PA0848 (Thioredoxin peroxidase), Pseudomonas aeruginosa

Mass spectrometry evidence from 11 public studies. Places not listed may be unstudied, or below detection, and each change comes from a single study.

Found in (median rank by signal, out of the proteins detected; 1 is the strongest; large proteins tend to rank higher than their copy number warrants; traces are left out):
  cultured cells (Pseudomonas aeruginosa with Pseudomonas phage phiKZ) | rank 1100 of 3000 (2 studies, 860 to 1300)
  cultured cells | rank 1200 of 3100 (8 studies, middle half 1100 to 1300)
  intracellular in epithelial cells (Pseudomonas aeruginosa with Homo sapiens) | rank 2400 of 4200 (1 study)

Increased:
  Pseudomonas aeruginosa clinical isolate LESB58 grown in cation-adjusted Mueller-Hinton broth; hydrogen peroxide (2 h) vs untreated 2 h control: 6.4x (n=4)
  Pseudomonas aeruginosa clinical isolate LESlike1 grown in cation-adjusted Mueller-Hinton broth; hydrogen peroxide (2 h) vs untreated 2 h control: 21x (n=4)
  Pseudomonas aeruginosa cultured in LB medium to early stationary phase; oxaborole-resistant mutant 11 vs wild type: 1.8x (n=4)

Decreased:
  Pseudomonas aeruginosa clinical isolate LESB58 grown in cation-adjusted Mueller-Hinton broth; carbenicillin (4 h) vs untreated 4 h control: 1.5x (n=4)

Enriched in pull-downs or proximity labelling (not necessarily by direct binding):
  probe-labelled, biotin-enriched proteins from Pseudomonas aeruginosa PAO1 cells; heme probe IW02 vs DMSO: 2.9x (n=4)